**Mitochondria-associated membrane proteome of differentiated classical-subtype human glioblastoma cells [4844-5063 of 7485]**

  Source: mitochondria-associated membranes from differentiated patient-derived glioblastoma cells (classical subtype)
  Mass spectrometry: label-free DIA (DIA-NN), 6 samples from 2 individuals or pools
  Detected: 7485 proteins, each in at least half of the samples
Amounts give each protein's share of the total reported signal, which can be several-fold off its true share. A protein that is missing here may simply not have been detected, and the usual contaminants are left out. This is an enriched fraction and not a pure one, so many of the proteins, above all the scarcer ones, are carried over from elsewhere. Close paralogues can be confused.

  [F-actin]-monooxygenase MICAL3 (MICAL3)  10 ppm, usual location: cytoplasm and cell cortex
  Exportin-5 (XPO5)  10 ppm, usual location: nucleus and cytoplasm
  Unconventional myosin-Vb (MYO5B)  10 ppm, usual location: cytoplasm
  Histone-lysine N-methyltransferase SUV39H1 (SUV39H1)  10 ppm, usual location: nucleus and nucleoplasm
  COMM domain-containing protein 5 (COMMD5)  10 ppm, usual location: cytoplasm and nucleus
  BTB/POZ domain-containing adapter for CUL3-mediated RhoA degradation protein 3 (KCTD10)  10 ppm, usual location: nucleus
  Charged multivesicular body protein 1b (CHMP1B)  10 ppm, usual location: cytoplasm and cytosol
  PAX-interacting protein 1 (PAXIP1)  10 ppm, usual location: nucleus and chromosome
  Probable E3 ubiquitin-protein ligase HERC4 (HERC4)  10 ppm, usual location: cytoplasm and cytosol
  Protein FAM171A2 (FAM171A2)  10 ppm, usual location: membrane
  ADP-ribosylation factor-binding protein GGA3 (GGA3)  10 ppm, usual location: Golgi and endosome membrane
  POU domain, class 2, transcription factor 1 (POU2F1)  10 ppm, usual location: nucleus
  Tumor necrosis factor receptor superfamily member 10B (TNFRSF10B)  10 ppm, usual location: membrane
  Protein EFR3 homolog B (EFR3B)  10 ppm, usual location: cell membrane and cytoplasm
  Circadian locomoter output cycles protein kaput (CLOCK)  10 ppm, usual location: nucleus and cytoplasm
  OTU domain-containing protein 7B (OTUD7B)  10 ppm, seen in 4 of 6, usual location: cytoplasm and nucleus
  N-alpha-acetyltransferase 20 (NAA20)  10 ppm, usual location: cytoplasm and nucleus
  NADH dehydrogenase (ubiquinone) complex I, assembly factor 6 (NDUFAF6)  10 ppm, usual location: mitochondrion and cytoplasm
  Microfibril-associated glycoprotein 3 (MFAP3)  10 ppm, usual location: cell membrane
  A disintegrin and metalloproteinase with thrombospondin motifs 15 (ADAMTS15)  10 ppm, usual location: secreted and extracellular space
  MAGUK p55 subfamily member 2 (MPP2)  10 ppm, usual location: cytoplasm and cytoskeleton
  CDK5 regulatory subunit-associated protein 2 (CDK5RAP2)  10 ppm, usual location: cytoplasm and cytoskeleton
  Exportin-T (XPOT)  10 ppm, usual location: nucleus and cytoplasm
  Guanine nucleotide-binding protein G(I)/G(S)/G(O) subunit gamma-2 (GNG2)  10 ppm, usual location: cell membrane
  RING finger protein 145 (RNF145)  10 ppm, seen in 5 of 6, usual location: endoplasmic reticulum
  Golgi-associated kinase 1B (GASK1B)  10 ppm, usual location: Golgi
  Cathepsin F (CTSF)  10 ppm, usual location: lysosome
  CUB and sushi domain-containing protein 2 (CSMD2)  10 ppm, seen in 4 of 6, usual location: cell membrane
  MYG1 exonuclease (MYG1)  10 ppm, usual location: nucleus and nucleoplasm
  Glycogen synthase kinase-3 alpha (GSK3A)  10 ppm
  Clathrin heavy chain 2 (CLTCL1)  10 ppm, usual location: cytoplasmic vesicle membrane and membrane
  RILP-like protein 1 (RILPL1)  10 ppm, seen in 5 of 6, usual location: cytoplasm and cytosol
  S-formylglutathione hydrolase (ESD)  10 ppm, usual location: cytoplasm and cytoplasmic vesicle
  Delta(14)-sterol reductase TM7SF2 (TM7SF2)  10 ppm, usual location: microsome membrane and endoplasmic reticulum
  Equilibrative nucleobase transporter 1 (SLC43A3)  10 ppm, seen in 3 of 6, usual location: basolateral cell membrane
  CWF19-like protein 1 (CWF19L1)  10 ppm
  Solute carrier family 41 member 1 (SLC41A1)  10 ppm, seen in 4 of 6, usual location: cell membrane and basolateral cell membrane
  Centromere protein K (CENPK)  10 ppm, usual location: nucleus and chromosome
  Stromal membrane-associated protein 1 (SMAP1)  10 ppm, usual location: cell membrane
  HAUS augmin-like complex subunit 7 (HAUS7)  10 ppm, usual location: cytoplasm and cytoskeleton
  Zinc finger protein 740 (ZNF740)  10 ppm, usual location: nucleus
  Pyrroline-5-carboxylate reductase 3 (PYCR3)  10 ppm, seen in 5 of 6, usual location: cytoplasm
  Storkhead-box protein 1 (STOX1)  10 ppm, usual location: cytoplasm and nucleus
  E3 ubiquitin-protein ligase TRIM33 (TRIM33)  10 ppm, usual location: nucleus
  Ribosome production factor 1 (RPF1)  10 ppm, usual location: nucleus and nucleolus
  Cytochrome c oxidase subunit 1 (MT-CO1)  10 ppm, seen in 4 of 6, usual location: mitochondrion
  SNARE-associated protein Snapin (SNAPIN)  10 ppm, usual location: membrane and cytoplasm
  Queuine tRNA-ribosyltransferase accessory subunit 2 (QTRT2)  10 ppm, usual location: cytoplasm and mitochondrion
  Ubiquitin-associated protein 2 (UBAP2)  10 ppm, usual location: nucleus and chromosome
  BTB/POZ domain-containing protein 10 (BTBD10)  10 ppm, usual location: nucleus and cytoplasm
  Peptidyl-tRNA hydrolase (PTRH1)  10 ppm
  Zinc finger protein 281 (ZNF281)  10 ppm, usual location: nucleus
  Chemokine-like factor (CKLF)  10 ppm, seen in 5 of 6, usual location: secreted and membrane
  Voltage-dependent calcium channel beta subunit-associated regulatory protein (CBARP)  10 ppm, usual location: cytoplasmic vesicle and secretory vesicle
  Pumilio homolog 2 (PUM2)  10 ppm, seen in 5 of 6, usual location: cytoplasm and cytoplasmic granule
  Microprocessor complex subunit DGCR8 (DGCR8)  10 ppm, usual location: nucleus and nucleolus
  Serine hydroxymethyltransferase, cytosolic (SHMT1)  10 ppm, usual location: cytoplasm
  WW domain-containing oxidoreductase (WWOX)  9.9 ppm, usual location: cytoplasm and nucleus
  E3 ubiquitin-protein ligase TM129 (TMEM129)  9.9 ppm, seen in 5 of 6, usual location: endoplasmic reticulum
  Mitochondrial tRNA-specific 2-thiouridylase 1 (TRMU)  9.9 ppm, usual location: mitochondrion
  Protein HGH1 homolog (HGH1)  9.9 ppm, seen in 5 of 6
  WD repeat-containing protein 74 (WDR74)  9.9 ppm, usual location: nucleus and nucleolus
  Centrosomal protein of 135 kDa (CEP135)  9.9 ppm, seen in 5 of 6, usual location: cytoplasm and cytoskeleton
  Cullin-4A (CUL4A)  9.9 ppm
  Solute carrier family 2, facilitated glucose transporter member 6 (SLC2A6)  9.9 ppm, usual location: lysosome
  RNA binding motif protein, X-linked-like-1 (RBMXL1)  9.9 ppm, usual location: nucleus
  Cyclin-dependent kinase 6 (CDK6)  9.9 ppm, usual location: cytoplasm and nucleus
  Mitochondrial ribosome-associated GTPase 1 (MTG1)  9.9 ppm, usual location: mitochondrion
  Casein kinase I isoform gamma-2 (CSNK1G2)  9.9 ppm, usual location: cytoplasm and cell cortex
  Protein TASOR 2 (TASOR2)  9.9 ppm
  Oncostatin-M-specific receptor subunit beta (OSMR)  9.8 ppm, usual location: membrane
  Aurora kinase A (AURKA)  9.8 ppm, usual location: cytoplasm and cytoskeleton
  Arylsulfatase L (ARSL)  9.8 ppm, usual location: Golgi
  ATPase MORC2 (MORC2)  9.8 ppm, usual location: nucleus and cytoplasm
  Transmembrane protein 135 (TMEM135)  9.8 ppm, usual location: mitochondrion and peroxisome
  Ubiquitin carboxyl-terminal hydrolase 24 (USP24)  9.8 ppm
  Cell division cycle protein 16 homolog (CDC16)  9.8 ppm, usual location: cytoplasm and cytoskeleton
  Translation initiation factor eIF2B subunit alpha (EIF2B1)  9.8 ppm, usual location: cytoplasm and cytosol
  Nuclear autoantigenic sperm protein (NASP)  9.8 ppm, usual location: cytoplasm and nucleus
  Ankyrin repeat domain-containing protein 13A (ANKRD13A)  9.8 ppm, usual location: cell membrane and late endosome
  DNA polymerase subunit gamma-2 (POLG2)  9.8 ppm, seen in 5 of 6, usual location: mitochondrion
  Zinc finger C3H1 domain-containing protein (ZFC3H1)  9.8 ppm, usual location: nucleus
  CKLF-like MARVEL transmembrane domain-containing protein 4 (CMTM4)  9.8 ppm, usual location: membrane
  Kinesin-like protein KIF21A (KIF21A)  9.8 ppm, usual location: cytoplasm and cytoskeleton
  Hippocampus abundant transcript-like protein 1 (MFSD14B)  9.8 ppm, seen in 5 of 6, usual location: membrane
  GTP-binding protein 1 (GTPBP1)  9.8 ppm, usual location: cytoplasm
  Dynamin-1 (DNM1)  9.8 ppm, usual location: cell membrane and membrane
  PIN2/TERF1-interacting telomerase inhibitor 1 (PINX1)  9.8 ppm, usual location: nucleus and nucleolus
  GPI ethanolamine phosphate transferase 1 (PIGN)  9.7 ppm, usual location: endoplasmic reticulum
  Malignant fibrous histiocytoma-amplified sequence 1 (MFHAS1)  9.7 ppm, usual location: cytoplasm
  Zinc transporter ZIP11 (SLC39A11)  9.7 ppm, usual location: cell membrane and nucleus
  H/ACA ribonucleoprotein complex subunit 3 (NOP10)  9.7 ppm, usual location: nucleus and nucleolus
  Pyridoxine-5'-phosphate oxidase (PNPO)  9.7 ppm
  Ubiquitin domain-containing protein 2 (UBTD2)  9.7 ppm, usual location: cytoplasm
  Glycylpeptide N-tetradecanoyltransferase 2 (NMT2)  9.7 ppm, seen in 5 of 6, usual location: cytoplasm and membrane
  Deoxyribonuclease-1-like 1 (DNASE1L1)  9.7 ppm, usual location: endoplasmic reticulum
  Peptidyl-prolyl cis-trans isomerase H (PPIH)  9.7 ppm, usual location: nucleus and cytoplasm
  Rab GTPase-binding effector protein 1 (RABEP1)  9.7 ppm, seen in 4 of 6, usual location: cytoplasm and early endosome
  Brefeldin A-inhibited guanine nucleotide-exchange protein 2 (ARFGEF2)  9.7 ppm, usual location: cytoplasm and membrane
  Histone-lysine N-methyltransferase SETD1A (SETD1A)  9.6 ppm, usual location: nucleus and chromosome
  Calmodulin-regulated spectrin-associated protein 1 (CAMSAP1)  9.6 ppm, usual location: cytoplasm and cytoskeleton
  Isopentenyl-diphosphate Delta-isomerase 1 (IDI1)  9.6 ppm, seen in 5 of 6, usual location: peroxisome
  Putative ATP-dependent RNA helicase DHX57 (DHX57)  9.6 ppm
  Probable helicase senataxin (SETX)  9.6 ppm, usual location: nucleus and nucleoplasm
  Leukocyte elastase inhibitor (SERPINB1)  9.6 ppm, seen in 3 of 6, usual location: secreted and cytoplasm
  Solute carrier family 35 member E2B (SLC35E2B)  9.6 ppm, usual location: membrane
  Fos-related antigen 1 (FOSL1)  9.6 ppm, seen in 5 of 6, usual location: nucleus
  Chromodomain-helicase-DNA-binding protein 6 (CHD6)  9.6 ppm, usual location: nucleus and nucleoplasm
  Leucine-rich repeats and immunoglobulin-like domains protein 2 (LRIG2)  9.6 ppm, usual location: cell membrane and cytoplasm
  Host cell factor 2 (HCFC2)  9.6 ppm, usual location: cytoplasm and nucleus
  Nuclear factor of activated T-cells 5 (NFAT5)  9.6 ppm, usual location: nucleus and cytoplasm
  Mitogen-activated protein kinase kinase kinase 4 (MAP3K4)  9.6 ppm, seen in 5 of 6, usual location: cytoplasm and perinuclear region
  PDZ domain-containing protein 11 (PDZD11)  9.6 ppm, usual location: secreted and cytoplasm
  Breast cancer anti-estrogen resistance protein 3 (BCAR3)  9.6 ppm, usual location: cytoplasm and cell junction
  Sodium-coupled neutral amino acid transporter 7 (SLC38A7)  9.6 ppm, usual location: lysosome and cell projection
  Quinone oxidoreductase-like protein 1 (CRYZL1)  9.6 ppm, usual location: early endosome
  Protocadherin gamma-B1 (PCDHGB1)  9.6 ppm, usual location: cell membrane
  P2X purinoceptor 4 (P2RX4)  9.6 ppm, usual location: cell membrane and lysosome
  Dehydrogenase/reductase SDR family member 2, mitochondrial (DHRS2)  9.6 ppm, seen in 3 of 6, usual location: mitochondrion and nucleus
  Ubiquitin carboxyl-terminal hydrolase 19 (USP19)  9.6 ppm, usual location: endoplasmic reticulum
  HAUS augmin-like complex subunit 8 (HAUS8)  9.6 ppm, usual location: cytoplasm and cytoskeleton
  Solute carrier family 15 member 4 (SLC15A4)  9.6 ppm, usual location: lysosome and endosome membrane
  Bifunctional 3'-phosphoadenosine 5'-phosphosulfate synthase 1 (PAPSS1)  9.6 ppm
  Outer kinetochore KNL1 complex subunit KNL1 (KNL1)  9.6 ppm, seen in 5 of 6, usual location: nucleus and chromosome
  Putative RNA-binding protein 15B (RBM15B)  9.6 ppm, usual location: nucleus and nucleoplasm
  F-box/LRR-repeat protein 18 (FBXL18)  9.5 ppm
  HEAT repeat-containing protein 5B (HEATR5B)  9.5 ppm, usual location: cytoplasm and perinuclear region
  [Pyruvate dehydrogenase (acetyl-transferring)] kinase isozyme 2, mitochondrial (PDK2)  9.5 ppm, usual location: mitochondrion
  RNA-binding protein PNO1 (PNO1)  9.5 ppm, usual location: nucleus and nucleolus
  Kinesin-like protein KIF26B (KIF26B)  9.5 ppm, usual location: cytoplasm and cytoskeleton
  B-cell CLL/lymphoma 7 protein family member B (BCL7B)  9.5 ppm
  Peflin (PEF1)  9.5 ppm, usual location: cytoplasm and endoplasmic reticulum
  Bromodomain and WD repeat-containing protein 1 (BRWD1)  9.5 ppm, seen in 4 of 6, usual location: cytoplasm and nucleus
  Transcription initiation factor TFIID subunit 8 (TAF8)  9.5 ppm, usual location: nucleus and cytoplasm
  Rho guanine nucleotide exchange factor 11 (ARHGEF11)  9.5 ppm, usual location: cytoplasm and membrane
  Protein APCDD1-like (APCDD1L)  9.5 ppm, seen in 5 of 6, usual location: membrane
  HAUS augmin-like complex subunit 5 (HAUS5)  9.5 ppm, usual location: cytoplasm and cytoskeleton
  E3 ubiquitin ligase RNF121 (RNF121)  9.5 ppm, usual location: endoplasmic reticulum
  Neuroligin-2 (NLGN2)  9.5 ppm, usual location: cell membrane and postsynaptic cell membrane
  AarF domain-containing protein kinase 1 (ADCK1)  9.5 ppm, usual location: mitochondrion
  Kinesin-like protein KIFC3 (KIFC3)  9.5 ppm, usual location: cell junction and adherens junction
  Bone morphogenetic protein receptor type-1A (BMPR1A)  9.4 ppm, usual location: cell membrane and cell surface
  Phosphatidate cytidylyltransferase 1 (CDS1)  9.4 ppm, usual location: endoplasmic reticulum
  Leukotriene A-4 hydrolase (LTA4H)  9.4 ppm, usual location: cytoplasm
  Serine/threonine-protein kinase 4 (STK4)  9.4 ppm, seen in 4 of 6, usual location: cytoplasm and nucleus
  Sialate O-acetylesterase (SIAE)  9.4 ppm, usual location: lysosome and cytoplasm
  4-hydroxybenzoate polyprenyltransferase, mitochondrial (COQ2)  9.4 ppm, usual location: mitochondrion
  Bleomycin hydrolase (BLMH)  9.4 ppm, usual location: cytoplasm and cytoplasmic granule
  Cytochrome P450 27C1 (CYP27C1)  9.4 ppm, seen in 3 of 6, usual location: mitochondrion
  Chromodomain-helicase-DNA-binding protein 9 (CHD9)  9.4 ppm, usual location: cytoplasm and nucleus
  Mediator of RNA polymerase II transcription subunit 13 (MED13)  9.4 ppm, usual location: nucleus
  N-acetylneuraminate-9-phosphate synthase (NANS)  9.4 ppm
  Arylsulfatase B (ARSB)  9.4 ppm, usual location: lysosome and cell surface
  Cyclin-dependent kinase 9 (CDK9)  9.4 ppm, usual location: nucleus and cytoplasm
  Thrombospondin-2 (THBS2)  9.4 ppm, seen in 5 of 6
  SLAIN motif-containing protein 1 (SLAIN1)  9.4 ppm, seen in 3 of 6, usual location: cytoplasm and cytoskeleton
  SHC-transforming protein 1 (SHC1)  9.3 ppm, usual location: cytoplasm and cell junction
  Kinetochore protein Nuf2 (NUF2)  9.3 ppm, usual location: nucleus and chromosome
  Kunitz-type protease inhibitor 1 (SPINT1)  9.3 ppm, seen in 3 of 6, usual location: secreted and cytoplasm
  Adenine nucleotide translocase lysine N-methyltransferase (ANTKMT)  9.3 ppm, usual location: mitochondrion
  Ubinuclein-2 (UBN2)  9.3 ppm
  Creatine kinase U-type, mitochondrial (CKMT1A)  9.3 ppm, usual location: mitochondrion
  Charged multivesicular body protein 2b (CHMP2B)  9.3 ppm, seen in 5 of 6, usual location: cytoplasm and cytosol
  Monocarboxylate transporter 4 (SLC16A3)  9.3 ppm, usual location: cell membrane and basolateral cell membrane
  Protein lifeguard 3 (TMBIM1)  9.3 ppm, seen in 4 of 6, usual location: membrane and lysosome
  Nuclear cap-binding protein subunit 2 (NCBP2)  9.3 ppm, usual location: nucleus and cytoplasm
  Leucine-rich repeat-containing G-protein coupled receptor 4 (LGR4)  9.3 ppm, usual location: cell membrane
  cAMP and cAMP-inhibited cGMP 3',5'-cyclic phosphodiesterase 10A (PDE10A)  9.3 ppm, seen in 4 of 6, usual location: cytoplasm and cytosol
  Chromosome-associated kinesin KIF4B (KIF4B)  9.3 ppm, seen in 4 of 6, usual location: nucleus and cytoplasm
  RNA/RNP complex-1-interacting phosphatase (DUSP11)  9.3 ppm, usual location: nucleus
  Target of Myb1 membrane trafficking protein (TOM1)  9.3 ppm, usual location: cytoplasm and endosome membrane
  Solute carrier family 67 member A1 (SLC67A1)  9.3 ppm, seen in 3 of 6, usual location: apical cell membrane
  Zinc fingers and homeoboxes protein 3 (ZHX3)  9.3 ppm, usual location: nucleus
  G-protein coupled receptor family C group 5 member B (GPRC5B)  9.3 ppm, usual location: cell membrane and cytoplasmic vesicle membrane
  Calcium uniporter regulatory subunit MCUb, mitochondrial (MCUB)  9.3 ppm, seen in 5 of 6, usual location: mitochondrion
  DNA-directed RNA polymerases I, II, and III subunit RPABC5 (POLR2L)  9.3 ppm, usual location: nucleus and nucleolus
  Neutral amino acid transporter 9 (SLC38A9)  9.3 ppm, usual location: lysosome and late endosome membrane
  Metalloproteinase inhibitor 3 (TIMP3)  9.3 ppm, usual location: secreted and extracellular space
  CTP synthase 2 (CTPS2)  9.2 ppm
  DNA-directed RNA polymerase III subunit RPC1 (POLR3A)  9.2 ppm, seen in 5 of 6, usual location: nucleus and cytoplasm
  Heparan-alpha-glucosaminide N-acetyltransferase (HGSNAT)  9.2 ppm, usual location: lysosome
  Palmitoyltransferase ZDHHC2 (ZDHHC2)  9.2 ppm, seen in 5 of 6, usual location: postsynaptic density and postsynaptic recycling endosome membrane
  40-kDa huntingtin-associated protein (F8A1)  9.2 ppm, usual location: cytoplasm and nucleus
  Transmembrane protein 9B (TMEM9B)  9.2 ppm, usual location: lysosome and early endosome membrane
  Protocadherin-20 (PCDH20)  9.2 ppm, seen in 3 of 6, usual location: cell membrane
  Kinesin-like protein KIF18B (KIF18B)  9.2 ppm, usual location: nucleus and cytoplasm
  Transcription factor E3 (TFE3)  9.2 ppm, usual location: cytoplasm and cytosol
  Transcription factor MafF (MAFF)  9.2 ppm, seen in 5 of 6, usual location: nucleus
  Nucleoside diphosphate kinase 6 (NME6)  9.2 ppm
  Methylosome subunit pICln (CLNS1A)  9.2 ppm, usual location: cytoplasm and cytosol
  Armadillo-like helical domain-containing protein 3 (ARMH3)  9.2 ppm, seen in 5 of 6, usual location: Golgi and cytoplasm
  A-kinase anchor protein 13 (AKAP13)  9.2 ppm, usual location: cytoplasm and cytosol
  StAR-related lipid transfer protein 9 (STARD9)  9.2 ppm, seen in 5 of 6, usual location: cytoplasm and cytoskeleton
  Consortin (CNST)  9.2 ppm, usual location: cell membrane and Golgi
  CDK5 and ABL1 enzyme substrate 2 (CABLES2)  9.2 ppm, seen in 5 of 6
  Nucleolar protein 4-like (NOL4L)  9.2 ppm
  COMM domain-containing protein 2 (COMMD2)  9.2 ppm, usual location: cytoplasm
  Mismatch repair endonuclease PMS2 (PMS2)  9.2 ppm, usual location: nucleus
  Coiled-coil domain-containing protein 137 (CCDC137)  9.2 ppm, usual location: chromosome
  Major facilitator superfamily domain-containing protein 6 (MFSD6)  9.1 ppm, usual location: membrane
  Bifunctional coenzyme A synthase (COASY)  9.1 ppm, usual location: cytoplasm and mitochondrion
  Kinesin light chain 2 (KLC2)  9.1 ppm, usual location: cytoplasm and cytoskeleton
  Beta-1,4-galactosyltransferase 3 (B4GALT3)  9.1 ppm, usual location: Golgi
  Cathepsin Z (CTSZ)  9.1 ppm, seen in 3 of 6, usual location: lysosome
  Brain mitochondrial carrier protein 1 (SLC25A14)  9.1 ppm, usual location: mitochondrion
  Bromodomain and PHD finger-containing protein 3 (BRPF3)  9.1 ppm, usual location: nucleus
  Tyrosine-protein phosphatase non-receptor type 13 (PTPN13)  9.1 ppm, seen in 5 of 6, usual location: cytoplasm and cytoskeleton
  Copine-2 (CPNE2)  9 ppm, usual location: cytoplasm and nucleus
  Beta/gamma crystallin domain-containing protein 1 (CRYBG1)  9 ppm
  E3 ubiquitin-protein ligase RAD18 (RAD18)  9 ppm, usual location: nucleus and cytoplasm
  Eukaryotic translation initiation factor 4E type 2 (EIF4E2)  9 ppm, usual location: cytoplasm and p-body
  Interferon-induced GTP-binding protein Mx2 (MX2)  9 ppm, seen in 3 of 6, usual location: cytoplasm and nucleus
  Dynamin-binding protein (DNMBP)  9 ppm, usual location: cytoplasm and Golgi
  Multivesicular body subunit 12A (MVB12A)  9 ppm, usual location: cytoplasm and nucleus
  Probable ATP-dependent RNA helicase DDX49 (DDX49)  9 ppm, usual location: nucleus and nucleolus
  TBC1 domain family member 23 (TBC1D23)  9 ppm, usual location: Golgi and cytoplasmic vesicle
  E3 ubiquitin-protein ligase TRIM22 (TRIM22)  9 ppm, usual location: cytoplasm and nucleus
  Sodium/hydrogen exchanger 8 (SLC9A8)  9 ppm, usual location: Golgi and endosome
  Pentatricopeptide repeat-containing protein 2, mitochondrial (PTCD2)  9 ppm, usual location: mitochondrion
  Neuron navigator 2 (NAV2)  9 ppm, seen in 5 of 6, usual location: nucleus